## Telencephalon proteins of post-smolt Atlantic salmon (Salmo salar) kept in warm (18 °C) versus cooler (14 °C) seawater

Post-smolt Atlantic salmon of about 450 g were held in seawater tanks for ten weeks, and the telencephalon was then dissected for proteomics. In the warm group the water was ramped from 15 °C to 19 °C, where fish began to die, and was then lowered to 18 °C for the rest of the trial; controls were kept at 15 °C and then 14 °C. The warm group is therefore a cohort that survived a near-lethal heat episode, not fish acclimated to a single steady temperature. In fish the telencephalon is the forebrain region tied to learning, memory and social behaviour.

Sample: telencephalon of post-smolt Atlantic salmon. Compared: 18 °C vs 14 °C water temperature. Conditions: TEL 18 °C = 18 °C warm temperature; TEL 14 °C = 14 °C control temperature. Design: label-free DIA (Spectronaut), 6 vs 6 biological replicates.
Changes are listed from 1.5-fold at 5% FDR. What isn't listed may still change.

Of 9698 proteins compared, none was higher and 1 lower in “TEL 18 °C” than in “TEL 14 °C”.

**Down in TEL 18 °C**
LOC106573600 – Cold-inducible RNA-binding protein B-like isoform X1 | 1.5x, 6/6 agree, q=0.02

A cold-inducible RNA-binding protein is lower in warm fish. It is a cold-shock factor that cells make more of at lower temperatures and less of when warmed, so its lower level at 18 °C fits the direction expected from the temperature difference alone.